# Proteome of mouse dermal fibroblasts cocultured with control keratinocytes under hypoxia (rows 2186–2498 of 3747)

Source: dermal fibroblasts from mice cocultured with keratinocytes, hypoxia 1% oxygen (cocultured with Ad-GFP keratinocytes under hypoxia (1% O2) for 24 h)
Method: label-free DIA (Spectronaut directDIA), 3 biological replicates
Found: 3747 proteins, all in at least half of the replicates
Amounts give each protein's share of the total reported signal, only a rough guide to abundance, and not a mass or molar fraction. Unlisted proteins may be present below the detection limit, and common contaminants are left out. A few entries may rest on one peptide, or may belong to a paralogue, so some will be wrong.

2186. Nln (Neurolysin, mitochondrial) | 40 ppm
2187. Smc3 (Structural maintenance of chromosomes protein 3) | 40 ppm
2188. Itga8 (Integrin alpha-8) | 40 ppm
2189. Ddx18 (ATP-dependent RNA helicase DDX18) | 40 ppm
2190. Sec16a (Protein transport protein Sec16A) | 40 ppm
2191. Tmem176b (Transmembrane protein 176B) | 40 ppm
2192. Mon2 (Protein MON2 homolog) | 40 ppm
2193. Aldoc (Fructose-bisphosphate aldolase C) | 40 ppm
2194. Tbl1xr1 (F-box-like/WD repeat-containing protein TBL1XR1) | 39 ppm
2195. Actr10 (Actin-related protein 10) | 39 ppm
2196. Dynlt1 (Dynein light chain Tctex-type 1) | 39 ppm
2197. Mri1 (Methylthioribose-1-phosphate isomerase) | 39 ppm
2198. Rbm25 (RNA-binding protein 25) | 39 ppm
2199. Bola2 (BolA-like protein 2) | 39 ppm
2200. Slc25a20 (Mitochondrial carnitine/acylcarnitine carrier protein) | 39 ppm
2201. Tspan6 (Tetraspanin-6) | 39 ppm
2202. Phpt1 (14 kDa phosphohistidine phosphatase) | 39 ppm
2203. Dapk3 (Death-associated protein kinase 3) | 39 ppm
2204. Xrcc1 (DNA repair protein XRCC1) | 39 ppm
2205. Mcm7 (DNA replication licensing factor MCM7) | 39 ppm
2206. Pelp1 (Proline-, glutamic acid- and leucine-rich protein 1) | 39 ppm
2207. Osbp (Oxysterol-binding protein 1) | 39 ppm
2208. Dglucy (D-glutamate cyclase, mitochondrial) | 39 ppm
2209. Rabl6 (Rab-like protein 6) | 39 ppm
2210. Hmox2 (Heme oxygenase 2) | 39 ppm
2211. Parp3 (Protein mono-ADP-ribosyltransferase PARP3) | 39 ppm
2212. Slk (STE20-like serine/threonine-protein kinase) | 39 ppm
2213. Cdk1 (Cyclin-dependent kinase 1) | 39 ppm
2214. Tomm34 (Mitochondrial import receptor subunit TOM34) | 39 ppm
2215. Brix1 (Ribosome biogenesis protein BRX1 homolog) | 39 ppm
2216. Snw1 (SNW domain-containing protein 1) | 39 ppm
2217. Tmed4 (Transmembrane emp24 domain-containing protein 4) | 38 ppm
2218. Zfpl1 (Zinc finger protein-like 1) | 38 ppm
2219. Tbc1d8b (TBC1 domain family member 8B) | 38 ppm
2220. Dhrs7b (Dehydrogenase/reductase SDR family member 7B) | 38 ppm
2221. Nufip2 (FMR1-interacting protein NUFIP2) | 38 ppm
2222. Dnajc11 (DnaJ homolog subfamily C member 11) | 38 ppm
2223. Mink1 (Misshapen-like kinase 1) | 38 ppm
2224. Aldh16a1 (Aldehyde dehydrogenase family 16 member A1) | 38 ppm
2225. Eml2 (Echinoderm microtubule-associated protein-like 2) | 38 ppm
2226. Stat1 (Signal transducer and activator of transcription 1) | 38 ppm
2227. Uchl5 (Ubiquitin carboxyl-terminal hydrolase isozyme L5) | 38 ppm
2228. Rab4b (Ras-related protein Rab-4B) | 38 ppm
2229. Lsm3 (U6 snRNA-associated Sm-like protein LSm3) | 38 ppm
2230. Bpnt1 (3'(2'),5'-bisphosphate nucleotidase 1) | 38 ppm
2231. Ikbip (Inhibitor of nuclear factor kappa-B kinase-interacting protein) | 38 ppm
2232. Nat10 (RNA cytidine acetyltransferase) | 38 ppm
2233. RtcA (RNA 3'-terminal phosphate cyclase) | 38 ppm
2234. Clpp (ATP-dependent Clp protease proteolytic subunit, mitochondrial) | 38 ppm
2235. Pde6d (Retinal rod rhodopsin-sensitive cGMP 3',5'-cyclic phosphodiesterase subunit delta) | 38 ppm
2236. Cbx5 (Chromobox protein homolog 5) | 38 ppm
2237. Snx17 (Sorting nexin-17) | 38 ppm
2238. Stmn1 (Stathmin) | 38 ppm
2239. Slpi (Antileukoproteinase) | 38 ppm
2240. Ube2g1 (Ubiquitin-conjugating enzyme E2 G1) | 38 ppm
2241. Eml1 (Echinoderm microtubule-associated protein-like 1) | 38 ppm
2242. Cstf1 (Cleavage stimulation factor subunit 1) | 38 ppm
2243. Szrd1 (SUZ RNA-binding domain-containing) | 38 ppm
2244. Gosr2 (Golgi SNAP receptor complex member 2) | 38 ppm
2245. Svil (Supervillin) | 38 ppm
2246. Tmem9/Tmem9b (Proton-transporting V-type ATPase complex assembly regulator TMEM9) | 38 ppm
2247. Nck1 (SH2/SH3 adapter protein Nck1) | 37 ppm
2248. Ntan1 (Protein N-terminal asparagine amidohydrolase) | 37 ppm
2249. Nipsnap3b (Protein NipSnap homolog 3B) | 37 ppm
2250. Syngr2 (Synaptogyrin-2) | 37 ppm
2251. Prmt5 (Protein arginine N-methyltransferase 5) | 37 ppm
2252. Gbp2 (Guanylate-binding protein 2) | 37 ppm
2253. Pacsin3 (Protein kinase C and casein kinase II substrate protein 3) | 37 ppm
2254. Actr1b (Beta-centractin) | 37 ppm
2255. Srpk2/Srpk1/Srpk3 (SRSF protein kinase 2) | 37 ppm
2256. Pon2 (Serum paraoxonase/arylesterase 2) | 37 ppm
2257. Drg1 (Developmentally-regulated GTP-binding protein 1) | 37 ppm
2258. Cpt1a (Carnitine O-palmitoyltransferase 1, liver isoform) | 37 ppm
2259. Isoc1 (Isochorismatase domain-containing protein 1) | 37 ppm
2260. Rrm1 (Ribonucleoside-diphosphate reductase large subunit) | 37 ppm
2261. Phlda3 (Pleckstrin homology-like domain family A member 3) | 37 ppm
2262. Eogt (EGF domain-specific O-linked N-acetylglucosamine transferase) | 37 ppm
2263. Axl (Tyrosine-protein kinase receptor UFO) | 37 ppm
2264. Hip1 (Huntingtin-interacting protein 1) | 37 ppm
2265. Fcgrt (IgG receptor FcRn large subunit p51) | 37 ppm
2266. Plekho2 (Pleckstrin homology domain-containing family O member 2) | 37 ppm
2267. Plxdc2 (Plexin domain-containing protein 2) | 37 ppm
2268. Stau1 (Double-stranded RNA-binding protein Staufen homolog 1) | 37 ppm
2269. Trip10 (Cdc42-interacting protein 4) | 37 ppm
2270. Cebpb (CCAAT/enhancer-binding protein beta) | 37 ppm
2271. Mtnd4 (NADH-ubiquinone oxidoreductase chain 4) | 37 ppm
2272. Kif2a (Kinesin-like protein KIF2A) | 37 ppm
2273. Lamb3 (Laminin subunit beta-3) | 37 ppm
2274. F2r (Proteinase-activated receptor 1) | 37 ppm
2275. Micall2 (MICAL-like protein 2) | 36 ppm
2276. Oga (Protein O-GlcNAcase) | 36 ppm
2277. Tagap1/Cep43 (T-cell activation GTPase-activating protein 1) | 36 ppm
2278. Nup160 (Nuclear pore complex protein Nup160) | 36 ppm
2279. Scamp1 (Secretory carrier-associated membrane protein 1) | 36 ppm
2280. Il6st (Interleukin-6 receptor subunit beta) | 36 ppm
2281. Fkbp15 (FK506-binding protein 15) | 36 ppm
2282. Dock7 (Dedicator of cytokinesis protein 7) | 36 ppm
2283. Src (Proto-oncogene tyrosine-protein kinase Src) | 36 ppm
2284. Parvb (Beta-parvin) | 36 ppm
2285. Washc4 (WASH complex subunit 4) | 36 ppm
2286. Rpf2 (Ribosome production factor 2 homolog) | 36 ppm
2287. Rela (Transcription factor p65) | 36 ppm
2288. Gnl1 (Guanine nucleotide-binding protein-like 1) | 36 ppm
2289. Vps16 (Vacuolar protein sorting-associated protein 16 homolog) | 36 ppm
2290. Dhcr7 (7-dehydrocholesterol reductase) | 36 ppm
2291. Tpd52 (Tumor protein D52) | 36 ppm
2292. Ssu72 (RNA polymerase II subunit A C-terminal domain phosphatase SSU72) | 36 ppm
2293. Galm (Galactose mutarotase) | 36 ppm
2294. Nrp2 (Neuropilin-2) | 36 ppm
2295. Mix23 (Protein MIX23) | 36 ppm
2296. Hgsnat (Heparan-alpha-glucosaminide N-acetyltransferase) | 36 ppm
2297. Tom1l2 (TOM1-like protein 2) | 36 ppm
2298. Gtpbp1 (GTP-binding protein 1) | 36 ppm
2299. Mpst (3-mercaptopyruvate sulfurtransferase) | 36 ppm
2300. Tmem65 (Transmembrane protein 65) | 35 ppm
2301. Hdac2 (Histone deacetylase 2) | 35 ppm
2302. Sdc4 (Syndecan-4) | 35 ppm
2303. Rnmt (mRNA cap guanine-N(7) methyltransferase) | 35 ppm
2304. Ntmt1 (N-terminal Xaa-Pro-Lys N-methyltransferase 1) | 35 ppm
2305. Arhgap17 (Rho GTPase-activating protein 17) | 35 ppm
2306. Napg (Gamma-soluble NSF attachment protein) | 35 ppm
2307. Ppp4c (Serine/threonine-protein phosphatase 4 catalytic subunit) | 35 ppm
2308. Lemd3 (Inner nuclear membrane protein Man1) | 35 ppm
2309. Pdk3 ([Pyruvate dehydrogenase (acetyl-transferring)] kinase isozyme 3, mitochondrial) | 35 ppm
2310. Dguok (Deoxyguanosine kinase, mitochondrial) | 35 ppm
2311. Nid1 (Nidogen-1) | 35 ppm
2312. Ptpra (Receptor-type tyrosine-protein phosphatase alpha) | 35 ppm
2313. Babam2 (BRISC and BRCA1-A complex member 2) | 35 ppm
2314. Stxbp1 (Syntaxin-binding protein 1) | 35 ppm
2315. Tmem41b (Transmembrane protein 41B) | 35 ppm
2316. Stx8 (Syntaxin-8) | 35 ppm
2317. Ufm1 (Ubiquitin-fold modifier 1) | 35 ppm
2318. Apbb2 (Amyloid beta precursor protein binding family B member 2) | 35 ppm
2319. Serinc1 (Serine incorporator 1) | 35 ppm
2320. Lnpk (Endoplasmic reticulum junction formation protein lunapark) | 35 ppm
2321. Thoc2 (THO complex subunit 2) | 35 ppm
2322. Wipi1 (WD repeat domain phosphoinositide-interacting protein 1) | 35 ppm
2323. Aldh1a1 (Aldehyde dehydrogenase 1A1) | 35 ppm
2324. Nup98 (Nuclear pore complex protein Nup98-Nup96) | 35 ppm
2325. Cenpv (Centromere protein V) | 35 ppm
2326. Cfdp1 (Craniofacial development protein 1) | 35 ppm
2327. Nfu1 (NFU1 iron-sulfur cluster scaffold homolog, mitochondrial) | 35 ppm
2328. Atp6v0d1 (V-type proton ATPase subunit d 1) | 34 ppm
2329. Nt5c2 (Cytosolic purine 5'-nucleotidase) | 34 ppm
2330. Rbm22 (Pre-mRNA-splicing factor RBM22) | 34 ppm
2331. Sart3 (Spliceosome associated factor 3, U4/U6 recycling protein) | 34 ppm
2332. Serping1 (Plasma protease C1 inhibitor) | 34 ppm
2333. Bphl (Serine hydrolase BPHL) | 34 ppm
2334. Prune1 (Exopolyphosphatase PRUNE1) | 34 ppm
2335. Shc1 (SHC-transforming protein 1) | 34 ppm
2336. Naxd (ATP-dependent (S)-NAD(P)H-hydrate dehydratase) | 34 ppm
2337. Cstf2 (Cleavage stimulation factor subunit 2) | 34 ppm
2338. Dctn5 (Dynactin subunit 5) | 34 ppm
2339. Pip4k2c (Phosphatidylinositol 5-phosphate 4-kinase type-2 gamma) | 34 ppm
2340. Acyp2 (Acylphosphatase-2) | 34 ppm
2341. Abraxas2 (BRISC complex subunit Abraxas 2) | 34 ppm
2342. Supt5h (Transcription elongation factor SPT5) | 34 ppm
2343. Smarca4 (SWI/SNF-related matrix-associated actin-dependent regulator of chromatin subfamily A member 4) | 34 ppm
2344. Agpat4 (1-acyl-sn-glycerol-3-phosphate acyltransferase delta) | 34 ppm
2345. Ebna1bp2 (Probable rRNA-processing protein EBP2) | 34 ppm
2346. Wasl (Actin nucleation-promoting factor WASL) | 34 ppm
2347. Cmas (N-acylneuraminate cytidylyltransferase) | 34 ppm
2348. Usp15 (Ubiquitin carboxyl-terminal hydrolase 15) | 34 ppm
2349. Pip4k2b (Phosphatidylinositol 5-phosphate 4-kinase type-2 beta) | 34 ppm
2350. Wdr45b (WD repeat domain phosphoinositide-interacting protein 3) | 34 ppm
2351. Fzd1 (Frizzled-1) | 34 ppm
2352. Gatad2b (Transcriptional repressor p66-beta) | 34 ppm
2353. Stx5 (Syntaxin-5) | 34 ppm
2354. Ap3m1 (AP-3 complex subunit mu-1) | 34 ppm
2355. Emc10 (ER membrane protein complex subunit 10) | 34 ppm
2356. Mob4 (MOB-like protein phocein) | 34 ppm
2357. Fen1 (Flap endonuclease 1) | 34 ppm
2358. Hmgb3 (High mobility group protein B3) | 33 ppm
2359. Nup50 (Nuclear pore complex protein Nup50) | 33 ppm
2360. Arap1 (Arf-GAP with Rho-GAP domain, ANK repeat and PH domain-containing protein 1) | 33 ppm
2361. Tex10 (Testis-expressed protein 10) | 33 ppm
2362. Npc1 (NPC intracellular cholesterol transporter 1) | 33 ppm
2363. Ada (Adenosine deaminase) | 33 ppm
2364. Hsd17b7 (3-keto-steroid reductase/17-beta-hydroxysteroid dehydrogenase 7) | 33 ppm
2365. Akt1 (RAC-alpha serine/threonine-protein kinase) | 33 ppm
2366. Nudt2 (Bis(5'-nucleosyl)-tetraphosphatase [asymmetrical]) | 33 ppm
2367. Mtx2 (Metaxin-2) | 33 ppm
2368. Mtnd1 (NADH-ubiquinone oxidoreductase chain 1) | 33 ppm
2369. Nup88 (Nuclear pore complex protein Nup88) | 33 ppm
2370. Cpped1 (Serine/threonine-protein phosphatase CPPED1) | 33 ppm
2371. Nip7 (60S ribosome subunit biogenesis protein NIP7 homolog) | 33 ppm
2372. Mpi (Mannose-6-phosphate isomerase) | 33 ppm
2373. Cpsf7 (Cleavage and polyadenylation specificity factor subunit 7) | 33 ppm
2374. Rbbp9 (Serine hydrolase RBBP9) | 33 ppm
2375. Mpp1 (55 kDa erythrocyte membrane protein) | 33 ppm
2376. Angptl4 (Angiopoietin-related protein 4) | 33 ppm
2377. Map4k4 (Mitogen-activated protein kinase kinase kinase kinase 4) | 33 ppm
2378. Aaas (Aladin) | 33 ppm
2379. Nop16 (Nucleolar protein 16) | 33 ppm
2380. Abhd12 (Lysophosphatidylserine lipase ABHD12) | 33 ppm
2381. Cercam (Inactive glycosyltransferase 25 family member 3) | 33 ppm
2382. Aoc3 (Amine oxidase [copper-containing] 3) | 33 ppm
2383. Myl11 (Myosin regulatory light chain 11) | 33 ppm
2384. Timm13 (Mitochondrial import inner membrane translocase subunit Tim13) | 33 ppm
2385. Cldn4 (Claudin-4) | 33 ppm
2386. Igbp1 (Immunoglobulin-binding protein 1) | 33 ppm
2387. Smap (Small acidic protein) | 33 ppm
2388. Afg3l2 (Mitochondrial inner membrane m-AAA protease component AFG3L2) | 32 ppm
2389. Zfr (Zinc finger RNA-binding protein) | 32 ppm
2390. Bpnt2 (Golgi-resident adenosine 3',5'-bisphosphate 3'-phosphatase) | 32 ppm
2391. Riok3 (Serine/threonine-protein kinase RIO3) | 32 ppm
2392. Tfam (Transcription factor A, mitochondrial) | 32 ppm
2393. Ssr2 (Translocon-associated protein subunit beta) | 32 ppm
2394. Igf1r (Insulin-like growth factor 1 receptor) | 32 ppm
2395. Jtb (Protein JTB) | 32 ppm
2396. Mgat1 (Alpha-1,3-mannosyl-glycoprotein 2-beta-N-acetylglucosaminyltransferase) | 32 ppm
2397. Cdc42ep3 (Cdc42 effector protein 3) | 32 ppm
2398. Mcu (Calcium uniporter protein, mitochondrial) | 32 ppm
2399. Bag1 (BAG family molecular chaperone regulator 1) | 32 ppm
2400. Nek7 (Serine/threonine-protein kinase Nek7) | 32 ppm
2401. Agk (Acylglycerol kinase, mitochondrial) | 32 ppm
2402. Snx7 (Sorting nexin-7) | 32 ppm
2403. Eps15l1 (Epidermal growth factor receptor substrate 15-like 1) | 32 ppm
2404. Celf2 (CUGBP Elav-like family member 2) | 32 ppm
2405. Dcun1d5 (DCN1-like protein 5) | 32 ppm
2406. Tmem115 (Transmembrane protein 115) | 32 ppm
2407. Dhcr24 (Delta(24)-sterol reductase) | 32 ppm
2408. Pym1 (Partner of Y14 and mago) | 32 ppm
2409. Ubr4 (E3 ubiquitin-protein ligase UBR4) | 32 ppm
2410. Nhlrc2 (NHL repeat-containing protein 2) | 32 ppm
2411. Nfkb1 (Nuclear factor NF-kappa-B p105 subunit) | 32 ppm
2412. Aebp1 (Adipocyte enhancer-binding protein 1) | 32 ppm
2413. Ccdc93 (Coiled-coil domain-containing protein 93) | 32 ppm
2414. Ggcx (Vitamin K-dependent gamma-carboxylase) | 32 ppm
2415. Clasp1 (CLIP-associating protein 1) | 32 ppm
2416. Acsl4 (Long-chain-fatty-acid--CoA ligase 4) | 32 ppm
2417. Stam2 (Signal transducing adapter molecule 2) | 32 ppm
2418. Bicd2 (Protein bicaudal D homolog 2) | 32 ppm
2419. Rbm15 (RNA-binding protein 15) | 32 ppm
2420. Dab2 (Disabled homolog 2) | 32 ppm
2421. Cemip (Cell migration-inducing and hyaluronan-binding protein) | 32 ppm
2422. Thoc5 (THO complex subunit 5 homolog) | 31 ppm
2423. Ndufaf2 (NADH dehydrogenase [ubiquinone] 1 alpha subcomplex assembly factor 2) | 31 ppm
2424. Cstf3 (Cleavage stimulation factor subunit 3) | 31 ppm
2425. Mlkl (Mixed lineage kinase domain-like protein) | 31 ppm
2426. Ogt (UDP-N-acetylglucosamine--peptide N-acetylglucosaminyltransferase 110 kDa subunit) | 31 ppm
2427. Macf1 (Microtubule-actin cross-linking factor 1, isoforms 1/2/3/4) | 31 ppm
2428. Ubxn4 (UBX domain-containing protein 4) | 31 ppm
2429. Vps35l (VPS35 endosomal protein-sorting factor-like) | 31 ppm
2430. Slc6a6 (Sodium- and chloride-dependent taurine transporter) | 31 ppm
2431. Phldb1 (Pleckstrin homology-like domain family B member 1) | 31 ppm
2432. Degs1 (Sphingolipid delta(4)-desaturase DES1) | 31 ppm
2433. Armc1 (Armadillo repeat-containing protein 1) | 31 ppm
2434. Rp2 (Protein XRP2) | 31 ppm
2435. Hspa13 (Heat shock 70 kDa protein 13) | 31 ppm
2436. Dmd (Dystrophin) | 31 ppm
2437. Trim47 (E3 ubiquitin-protein ligase TRIM47) | 31 ppm
2438. Ccs (Copper chaperone for superoxide dismutase) | 31 ppm
2439. Dbt (Lipoamide acyltransferase component of branched-chain alpha-keto acid dehydrogenase complex, mitochondrial) | 31 ppm
2440. Alpl (Alkaline phosphatase, tissue-nonspecific isozyme) | 31 ppm
2441. Arhgef1 (Rho guanine nucleotide exchange factor 1) | 31 ppm
2442. Coa6 (Cytochrome c oxidase assembly factor 6 homolog) | 31 ppm
2443. Ptpn12 (Tyrosine-protein phosphatase non-receptor type 12) | 31 ppm
2444. Suclg2 (Succinate--CoA ligase [GDP-forming] subunit beta, mitochondrial) | 31 ppm
2445. Mcm2 (DNA replication licensing factor MCM2) | 31 ppm
2446. Prpsap1 (Phosphoribosyl pyrophosphate synthase-associated protein 1) | 31 ppm
2447. Myh3 (Myosin-3) | 31 ppm
2448. Ccdc43 (Coiled-coil domain-containing protein 43) | 31 ppm
2449. Nid2 (Nidogen-2) | 31 ppm
2450. P4ha3 (Prolyl 4-hydroxylase subunit alpha-3) | 31 ppm
2451. Clasp2 (CLIP-associating protein 2) | 31 ppm
2452. Clptm1l (Lipid scramblase CLPTM1L) | 31 ppm
2453. Creld2 (Protein disulfide isomerase Creld2) | 31 ppm
2454. Abhd14b (Putative protein-lysine deacylase ABHD14B) | 31 ppm
2455. Fgf2 (Fibroblast growth factor 2) | 30 ppm
2456. Mrpl38 (Large ribosomal subunit protein mL38) | 30 ppm
2457. Synpo (Synaptopodin) | 30 ppm
2458. Hyi (Putative hydroxypyruvate isomerase) | 30 ppm
2459. Spg21 (Maspardin) | 30 ppm
2460. Lclat1 (Lysocardiolipin acyltransferase 1) | 30 ppm
2461. Tmx4 (Thioredoxin-related transmembrane protein 4) | 30 ppm
2462. Sgpp1 (Sphingosine-1-phosphate phosphatase 1) | 30 ppm
2463. Clns1a (Methylosome subunit pICln) | 30 ppm
2464. Mfap1a/Mfap1b (Microfibrillar-associated protein 1A) | 30 ppm
2465. Cirbp (Cold-inducible RNA-binding protein) | 30 ppm
2466. Vps26c (Vacuolar protein sorting-associated protein 26C) | 30 ppm
2467. Chlsn (Cholesin) | 30 ppm
2468. Nubp2 (Cytosolic Fe-S cluster assembly factor NUBP2) | 30 ppm
2469. Ube2o ((E3-independent) E2 ubiquitin-conjugating enzyme UBE2O) | 30 ppm
2470. Acsf2 (Medium-chain acyl-CoA ligase ACSF2, mitochondrial) | 30 ppm
2471. Kirrel1 (Kin of IRRE-like protein 1) | 30 ppm
2472. Gatd1 (Glutamine amidotransferase-like class 1 domain-containing protein 1) | 30 ppm
2473. Ube2r2 (Ubiquitin-conjugating enzyme E2 R2) | 30 ppm
2474. Slc35f6 (Solute carrier family 35 member F6) | 30 ppm
2475. Bnip3 (BCL2/adenovirus E1B 19 kDa protein-interacting protein 3) | 30 ppm
2476. Bysl (Bystin) | 30 ppm
2477. Cxxc1 (CXXC-type zinc finger protein 1) | 30 ppm
2478. Supt4h1a/Supt4h1b (Transcription elongation factor SPT4-A) | 30 ppm
2479. Mgst3 (Glutathione S-transferase 3, mitochondrial) | 30 ppm
2480. Pcyox1l (Prenylcysteine oxidase 1-like) | 30 ppm
2481. Ifitm2 (Interferon-induced transmembrane protein 2) | 30 ppm
2482. Tor1aip2 (Torsin-1A-interacting protein 2) | 30 ppm
2483. Cog4 (Conserved oligomeric Golgi complex subunit 4) | 30 ppm
2484. Trappc6b (Trafficking protein particle complex subunit 6B) | 30 ppm
2485. Cdc42ep4 (Cdc42 effector protein 4) | 30 ppm
2486. Col8a1 (Collagen alpha-1(VIII) chain) | 30 ppm
2487. Kctd5 (BTB/POZ domain-containing protein KCTD5) | 29 ppm
2488. Washc1 (WASH complex subunit 1) | 29 ppm
2489. Manbal (Protein MANBAL) | 29 ppm
2490. Slc31a1 (High affinity copper uptake protein 1) | 29 ppm
2491. Pfkm (ATP-dependent 6-phosphofructokinase, muscle type) | 29 ppm
2492. Dennd10 (DENN domain-containing protein 10) | 29 ppm
2493. Kifbp (KIF-binding protein) | 29 ppm
2494. Limd1 (LIM domain-containing protein 1) | 29 ppm
2495. Mt-Cyb (Cytochrome b) | 29 ppm
2496. Smtn (Smoothelin) | 29 ppm
2497. Kgd4 (Alpha-ketoglutarate dehydrogenase component 4) | 29 ppm
2498. Adamts4 (A disintegrin and metalloproteinase with thrombospondin motifs 4) | 29 ppm